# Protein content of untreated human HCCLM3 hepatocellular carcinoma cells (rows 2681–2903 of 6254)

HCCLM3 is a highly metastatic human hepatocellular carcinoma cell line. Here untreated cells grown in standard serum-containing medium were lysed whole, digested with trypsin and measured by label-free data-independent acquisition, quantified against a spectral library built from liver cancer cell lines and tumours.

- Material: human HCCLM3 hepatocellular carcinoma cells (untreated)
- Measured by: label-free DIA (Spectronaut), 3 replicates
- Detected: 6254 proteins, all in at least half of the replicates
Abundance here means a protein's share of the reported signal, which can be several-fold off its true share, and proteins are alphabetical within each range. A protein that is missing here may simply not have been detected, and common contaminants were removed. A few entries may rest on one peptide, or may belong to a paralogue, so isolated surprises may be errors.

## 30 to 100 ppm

| gene name | accession | protein name |
| --- | --- | --- |
| A1CF | Q9NQ94 | APOBEC1 complementation factor |
| AASDHPPT | Q9NRN7 | L-aminoadipate-semialdehyde dehydrogenase-phosphopantetheinyl transferase |
| ACAD10 | Q6JQN1 | Acyl-CoA dehydrogenase family member 10 |
| ACOT1 | Q86TX2 | Acyl-coenzyme A thioesterase 1 |
| ACSF2 | Q96CM8 | Medium-chain acyl-CoA ligase ACSF2, mitochondrial |
| ADO | Q96SZ5 | 2-aminoethanethiol dioxygenase |
| ADSL | P30566 | Adenylosuccinate lyase |
| AGAP2 | Q99490 | Arf-GAP with GTPase, ANK repeat and PH domain-containing protein 2 |
| AHR | P35869 | Aryl hydrocarbon receptor |
| ALKBH6 | Q3KRA9 | Probable RNA/DNA demethylase ALKBH6 |
| AP5B1 | Q2VPB7 | AP-5 complex subunit beta-1 |
| APOO | Q9BUR5 | MICOS complex subunit MIC26 |
| APPL2 | Q8NEU8 | DCC-interacting protein 13-beta |
| ARAP1 | Q96P48 | Arf-GAP with Rho-GAP domain, ANK repeat and PH domain-containing protein 1 |
| ARMC8 | Q8IUR7 | Armadillo repeat-containing protein 8 |
| ASPSCR1 | Q9BZE9 | Tether containing UBX domain for GLUT4 |
| ATAD1 | Q8NBU5 | Outer mitochondrial transmembrane helix translocase |
| ATP11C | Q8NB49 | Phospholipid-transporting ATPase IG |
| ATP9B | O43861 | Probable phospholipid-transporting ATPase IIB |
| ATPAF2 | Q8N5M1 | ATP synthase mitochondrial F1 complex assembly factor 2 |
| BAZ1B | Q9UIG0 | Tyrosine-protein kinase BAZ1B |
| BCAR1 | P56945 | Breast cancer anti-estrogen resistance protein 1 |
| BCKDHA | P12694 | 2-oxoisovalerate dehydrogenase subunit alpha, mitochondrial |
| BLTP2 | Q14667 | Bridge-like lipid transfer protein family member 2 |
| BROX | Q5VW32 | BRO1 domain-containing protein BROX |
| BYSL | Q13895 | Bystin |
| C17orf75 | Q9HAS0 | Protein Njmu-R1 |
| CBX5 | P45973 | Chromobox protein homolog 5 |
| CCDC47 | Q96A33 | PAT complex subunit CCDC47 |
| CCDC51 | Q96ER9 | Mitochondrial potassium channel |
| CCNK | O75909 | Cyclin-K |
| CDKN2AIP | Q9NXV6 | CDKN2A-interacting protein |
| CHD3 | Q12873 | Chromodomain-helicase-DNA-binding protein 3 |
| CHKA | P35790 | Choline kinase alpha |
| CHMP4A | Q9BY43 | Charged multivesicular body protein 4a |
| CHRAC1 | Q9NRG0 | Chromatin accessibility complex protein 1 |
| CLINT1 | Q14677 | Clathrin interactor 1 |
| CMBL | Q96DG6 | Carboxymethylenebutenolidase homolog |
| COASY | Q13057 | Bifunctional coenzyme A synthase |
| COL6A2 | P12110 | Collagen alpha-2(VI) chain |
| COMMD10 | Q9Y6G5 | COMM domain-containing protein 10 |
| COMMD9 | Q9P000 | COMM domain-containing protein 9 |
| COPS4 | Q9BT78 | COP9 signalosome complex subunit 4 |
| COPS6 | Q7L5N1 | COP9 signalosome complex subunit 6 |
| COQ5 | Q5HYK3 | 2-methoxy-6-polyprenyl-1,4-benzoquinol methylase, mitochondrial |
| CPSF3 | Q9UKF6 | Cleavage and polyadenylation specificity factor subunit 3 |
| CREG1 | O75629 | Protein CREG1 |
| CYSTM1 | Q9H1C7 | Cysteine-rich and transmembrane domain-containing protein 1 |
| DCAF7 | P61962 | DDB1- and CUL4-associated factor 7 |
| DCTN1 | Q14203 | Dynactin subunit 1 |
| DCTN4 | Q9UJW0 | Dynactin subunit 4 |
| DHFR | P00374 | Dihydrofolate reductase |
| DHX16 | O60231 | Pre-mRNA-splicing factor ATP-dependent RNA helicase DHX16 |
| DIP2B | Q9P265 | Disco-interacting protein 2 homolog B |
| DLG1 | Q12959 | Disks large homolog 1 |
| DUSP3 | P51452 | Dual specificity protein phosphatase 3 |
| DYNLT1 | P63172 | Dynein light chain Tctex-type 1 |
| EFNB1 | P98172 | Ephrin-B1 |
| EHBP1 | Q8NDI1 | EH domain-binding protein 1 |
| EIF1AY | O14602 | Eukaryotic translation initiation factor 1A, Y-chromosomal |
| EIF4H | Q15056 | Eukaryotic translation initiation factor 4H |
| EMC10 | Q5UCC4 | ER membrane protein complex subunit 10 |
| EMC8 | O43402 | ER membrane protein complex subunit 8 |
| EXOSC1 | Q9Y3B2 | Exosome complex component CSL4 |
| EXOSC10 | Q01780 | Exosome complex component 10 |
| FAM50A | Q14320 | Protein FAM50A |
| FHL2 | Q14192 | Four and a half LIM domains protein 2 |
| FKBP5 | Q13451 | Peptidyl-prolyl cis-trans isomerase FKBP5 |
| FOXRED1 | Q96CU9 | FAD-dependent oxidoreductase domain-containing protein 1 |
| GBF1 | Q92538 | Golgi-specific brefeldin A-resistance guanine nucleotide exchange factor 1 |
| GOLM2 | Q6P4E1 | Protein GOLM2 |
| GPRC5A | Q8NFJ5 | Retinoic acid-induced protein 3 |
| GSK3B | P49841 | Glycogen synthase kinase-3 beta |
| H1-1 | Q02539 | Histone H1.1 |
| H3C1 | P68431 | Histone H3.1 |
| HAX1 | O00165 | HCLS1-associated protein X-1 |
| HCCS | P53701 | Holocytochrome c-type synthase |
| HDHD3 | Q9BSH5 | Haloacid dehalogenase-like hydrolase domain-containing protein 3 |
| HECTD3 | Q5T447 | E3 ubiquitin-protein ligase HECTD3 |
| HIF1AN | Q9NWT6 | Hypoxia-inducible factor 1-alpha inhibitor |
| HIKESHI | Q53FT3 | Protein Hikeshi |
| HSDL1 | Q3SXM5 | Inactive hydroxysteroid dehydrogenase-like protein 1 |
| HSP90AA4P | Q58FG1 | Putative heat shock protein HSP 90-alpha A4 |
| HSPA6 | P17066 | Heat shock 70 kDa protein 6 |
| ILKAP | Q9H0C8 | Integrin-linked kinase-associated serine/threonine phosphatase 2C |
| IRF3 | Q14653 | Interferon regulatory factor 3 |
| ITGB5 | P18084 | Integrin beta-5 |
| JAK1 | P23458 | Tyrosine-protein kinase JAK1 |
| KIF21A | Q7Z4S6 | Kinesin-like protein KIF21A |
| KIF22 | Q14807 | Kinesin-like protein KIF22 |
| KIF23 | Q02241 | Kinesin-like protein KIF23 |
| KIFBP | Q96EK5 | KIF-binding protein |
| KYAT3 | Q6YP21 | Kynurenine--oxoglutarate transaminase 3 |
| LAMB1 | P07942 | Laminin subunit beta-1 |
| LAMTOR3 | Q9UHA4 | Ragulator complex protein LAMTOR3 |
| LARP7 | Q4G0J3 | La-related protein 7 |
| LDHD | Q86WU2 | Probable D-lactate dehydrogenase, mitochondrial |
| LEO1 | Q8WVC0 | RNA polymerase-associated protein LEO1 |
| LSM6 | P62312 | U6 snRNA-associated Sm-like protein LSm6 |
| MACROD1 | Q9BQ69 | ADP-ribose glycohydrolase MACROD1 |
| MAPK3 | P27361 | Mitogen-activated protein kinase 3 |
| MARK2 | Q7KZI7 | Serine/threonine-protein kinase MARK2 |
| MBD3 | O95983 | Methyl-CpG-binding domain protein 3 |
| MECP2 | P51608 | Methyl-CpG-binding protein 2 |
| MED30 | Q96HR3 | Mediator of RNA polymerase II transcription subunit 30 |
| METTL2B | Q6P1Q9 | tRNA N(3)-cytidine methyltransferase METTL2B |
| MGAT2 | Q10469 | Alpha-1,6-mannosyl-glycoprotein 2-beta-N-acetylglucosaminyltransferase |
| MID1 | O15344 | E3 ubiquitin-protein ligase Midline-1 |
| MMUT | P22033 | Methylmalonyl-CoA mutase, mitochondrial |
| MORC3 | Q14149 | MORC family CW-type zinc finger protein 3 |
| MRPL2 | Q5T653 | Large ribosomal subunit protein uL2m |
| MRPL28 | Q13084 | Large ribosomal subunit protein bL28m |
| MRPL40 | Q9NQ50 | Large ribosomal subunit protein mL40 |
| MRPL46 | Q9H2W6 | Large ribosomal subunit protein mL46 |
| MRPS2 | Q9Y399 | Small ribosomal subunit protein uS2m |
| MYLK | Q15746 | Myosin light chain kinase, smooth muscle |
| MYO15B | Q96JP2 | Unconventional myosin-XVB |
| MYO5B | Q9ULV0 | Unconventional myosin-Vb |
| NARS2 | Q96I59 | Asparaginyl-tRNA synthetase |
| NBAS | A2RRP1 | NBAS subunit of NRZ tethering complex |
| NDUFA2 | O43678 | NADH dehydrogenase [ubiquinone] 1 alpha subcomplex subunit 2 |
| NDUFA5 | Q16718 | NADH dehydrogenase [ubiquinone] 1 alpha subcomplex subunit 5 |
| NDUFAF3 | Q9BU61 | NADH dehydrogenase [ubiquinone] 1 alpha subcomplex assembly factor 3 |
| NDUFAF5 | Q5TEU4 | Arginine-hydroxylase NDUFAF5, mitochondrial |
| NDUFAF7 | Q7L592 | Protein arginine methyltransferase NDUFAF7, mitochondrial |
| NELFB | Q8WX92 | Negative elongation factor B |
| NHERF2 | Q15599 | Na(+)/H(+) exchange regulatory cofactor NHE-RF2 |
| NOB1 | Q9ULX3 | RNA-binding protein NOB1 |
| NUCB2 | P80303 | Nucleobindin-2 |
| NUDT3 | O95989 | Diphosphoinositol polyphosphate phosphohydrolase 1 |
| NUDT9 | Q9BW91 | ADP-ribose pyrophosphatase, mitochondrial |
| NXF1 | Q9UBU9 | Nuclear RNA export factor 1 |
| OAS1 | P00973 | 2'-5'-oligoadenylate synthase 1 |
| OAT | P04181 | Ornithine aminotransferase, mitochondrial |
| ORC4 | O43929 | Origin recognition complex subunit 4 |
| ORMDL1 | Q9P0S3 | ORM1-like protein 1 |
| ORMDL2 | Q53FV1 | ORM1-like protein 2 |
| OSBPL9 | Q96SU4 | Oxysterol-binding protein-related protein 9 |
| OSGEPL1 | Q9H4B0 | tRNA N6-adenosine threonylcarbamoyltransferase, mitochondrial |
| PARVB | Q9HBI1 | Beta-parvin |
| PEX5 | P50542 | Peroxisomal targeting signal 1 receptor |
| PFKFB3 | Q16875 | 6-phosphofructo-2-kinase/fructose-2,6-bisphosphatase 3 |
| PIH1D1 | Q9NWS0 | PIH1 domain-containing protein 1 |
| PLPP2 | O43688 | Phospholipid phosphatase 2 |
| PLXNB2 | O15031 | Plexin-B2 |
| POLR1B | Q9H9Y6 | DNA-directed RNA polymerase I subunit RPA2 |
| POLRMT | O00411 | DNA-directed RNA polymerase, mitochondrial |
| PPM1B | O75688 | Protein phosphatase 1B |
| PSMG1 | O95456 | Proteasome assembly chaperone 1 |
| PTMS | P20962 | Parathymosin |
| PTPN23 | Q9H3S7 | Tyrosine-protein phosphatase non-receptor type 23 |
| PUM3 | Q15397 | Pumilio homolog 3 |
| QPRT | Q15274 | Nicotinate-nucleotide pyrophosphorylase [carboxylating] |
| RAB5B | P61020 | Ras-related protein Rab-5B |
| RBM4 | Q9BWF3 | RNA-binding protein 4 |
| RCN2 | Q14257 | Reticulocalbin-2 |
| REXO2 | Q9Y3B8 | Oligoribonuclease, mitochondrial |
| RHOT1 | Q8IXI2 | Mitochondrial Rho GTPase 1 |
| RNF121 | Q9H920 | E3 ubiquitin ligase RNF121 |
| RNF20 | Q5VTR2 | E3 ubiquitin-protein ligase BRE1A |
| RNGTT | O60942 | mRNA-capping enzyme |
| RPP40 | O75818 | Ribonuclease P protein subunit p40 |
| S100A6 | P06703 | Protein S100-A6 |
| SAC3D1 | A6NKF1 | SAC3 domain-containing protein 1 |
| SAFB | Q15424 | Scaffold attachment factor B1 |
| SCYL1 | Q96KG9 | N-terminal kinase-like protein |
| SERPINB9 | P50453 | Serpin B9 |
| SHPK | Q9UHJ6 | Sedoheptulokinase |
| SLC11A2 | P49281 | Natural resistance-associated macrophage protein 2 |
| SLC35E1 | Q96K37 | Solute carrier family 35 member E1 |
| SLC7A6 | Q92536 | Y+L amino acid transporter 2 |
| SLC9A7 | Q96T83 | Sodium/hydrogen exchanger 7 |
| SLX9 | Q9NSI2 | Ribosome biogenesis protein SLX9 homolog |
| SMAP | O00193 | Small acidic protein |
| SMARCA1 | P28370 | SWI/SNF-related matrix-associated actin-dependent regulator of chromatin subfamily A member 1 |
| SMARCAD1 | Q9H4L7 | SWI/SNF-related matrix-associated actin-dependent regulator of chromatin subfamily A containing DEAD/H box 1 |
| SNX6 | Q9UNH7 | Sorting nexin-6 |
| SP100 | P23497 | Nuclear autoantigen Sp-100 |
| SPNS1 | Q9H2V7 | Protein spinster homolog 1 |
| SPOUT1 | Q5T280 | 28S rRNA (uridine-N(3))-methyltransferase |
| STEAP2 | Q8NFT2 | Metalloreductase STEAP2 |
| STK10 | O94804 | Serine/threonine-protein kinase 10 |
| STK24 | Q9Y6E0 | Serine/threonine-protein kinase 24 |
| STOM | P27105 | Stomatin |
| SULT1A1 | P50225 | Sulfotransferase 1A1 |
| SUPT6H | Q7KZ85 | Transcription elongation factor SPT6 |
| SYMPK | Q92797 | Symplekin |
| SYS1 | Q8N2H4 | Protein SYS1 homolog |
| TACO1 | Q9BSH4 | Translational activator of cytochrome c oxidase 1 |
| TAOK1 | Q7L7X3 | Serine/threonine-protein kinase TAO1 |
| TAP1 | Q03518 | Antigen peptide transporter 1 |
| TGOLN2 | O43493 | Trans-Golgi network integral membrane protein 2 |
| TMEM115 | Q12893 | Transmembrane protein 115 |
| TMEM14C | Q9P0S9 | Transmembrane protein 14C |
| TMEM179B | Q7Z7N9 | Transmembrane protein 179B |
| TMEM192 | Q8IY95 | Transmembrane protein 192 |
| TMEM214 | Q6NUQ4 | Transmembrane protein 214 |
| TMEM230 | Q96A57 | Transmembrane protein 230 |
| TMEM87B | Q96K49 | Transmembrane protein 87B |
| TMX4 | Q9H1E5 | Thioredoxin-related transmembrane protein 4 |
| TOR3A | Q9H497 | Torsin-3A |
| TPST2 | O60704 | Protein-tyrosine sulfotransferase 2 |
| TRA2A | Q13595 | Transformer-2 protein homolog alpha |
| TRAPPC13 | A5PLN9 | Trafficking protein particle complex subunit 13 |
| TRIP11 | Q15643 | Thyroid receptor-interacting protein 11 |
| TRMT5 | Q32P41 | tRNA (guanine(37)-N(1))-methyltransferase |
| TUBG1 | P23258 | Tubulin gamma-1 chain |
| TXNRD2 | Q9NNW7 | Thioredoxin reductase 2, mitochondrial |
| UBE2E1 | P51965 | Ubiquitin-conjugating enzyme E2 E1 |
| UBE2Z | Q9H832 | Ubiquitin-conjugating enzyme E2 Z |
| UNC45A | Q9H3U1 | Protein unc-45 homolog A |
| USP47 | Q96K76 | Ubiquitin carboxyl-terminal hydrolase 47 |
| UTP6 | Q9NYH9 | U3 small nucleolar RNA-associated protein 6 homolog |
| VAV2 | P52735 | Guanine nucleotide exchange factor VAV2 |
| VPS4A | Q9UN37 | Vacuolar protein sorting-associated protein 4A |
| WASH3P/WASH2P | C4AMC7 | Putative WAS protein family homolog 3 |
| WASHC4 | Q2M389 | WASH complex subunit 4 |
| WDR11 | Q9BZH6 | WD repeat-containing protein 11 |
| WRAP53 | Q9BUR4 | Telomerase Cajal body protein 1 |
| XPO7 | Q9UIA9 | Exportin-7 |
| XRCC1 | P18887 | DNA repair protein XRCC1 |
| YTHDC1 | Q96MU7 | YTH domain-containing protein 1 |
| YTHDF3 | Q7Z739 | YTH domain-containing family protein 3 |